## Homo sapiens TBXA2R (Thromboxane A2 receptor)

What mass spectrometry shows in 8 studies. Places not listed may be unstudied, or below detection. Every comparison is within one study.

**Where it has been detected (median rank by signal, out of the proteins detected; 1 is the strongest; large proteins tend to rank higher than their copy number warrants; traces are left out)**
occipital artery: rank 2000 of 4200 (1 study)
temporal artery: rank 2200 of 4200 (1 study)
peripheral blood mononuclear cells: rank 4400 of 6600 (1 study)

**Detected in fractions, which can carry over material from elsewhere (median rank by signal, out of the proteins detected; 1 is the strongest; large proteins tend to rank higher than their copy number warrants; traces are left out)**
BV-173 cells, cell surface: rank 520 of 2500 (1 study)

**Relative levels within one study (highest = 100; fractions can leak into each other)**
BV-173 cells cell surface 100, SUP-B15 cells cell surface 47, TOM-1 cells cell surface 19, SEM cells cell surface 10

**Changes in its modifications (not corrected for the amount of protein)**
S329 phosphorylation (P21731): CRP-XL (10 µg/ml, 5 min) vs resting [washed blood platelets from healthy adult volunteers]: 2.1-fold higher (n=5)
S329 phosphorylation (P21731): 10% serum (10 min) vs untreated [human cardiac myocytes (HCM) in culture]: 1.7-fold higher (n=4)
S329 phosphorylation (P21731): 10% serum (10 min) vs untreated [human ML-1 cells]: 2.4-fold higher (n=4)
S329 phosphorylation (P21731): kinase-dead DYRK1A(K188R)-SFB vs wild-type DYRK1A-SFB overexpression [human RPE-1 retinal pigment epithelial cells]: 1.4-fold lower (n=4)
S331 phosphorylation (P21731): CT45 siRNA vs control siRNA, carboplatin [human 59M ovarian cancer cells]: 1.9-fold lower (n=4)
S331 phosphorylation (P21731): Salmonella infection (30 min) vs uninfected [human HCT116 cells]: 1.9-fold higher (n=3)
S331 phosphorylation (P21731): 10% serum (10 min) vs untreated [human MIA PaCa-2 cells]: 1.7-fold higher (n=4)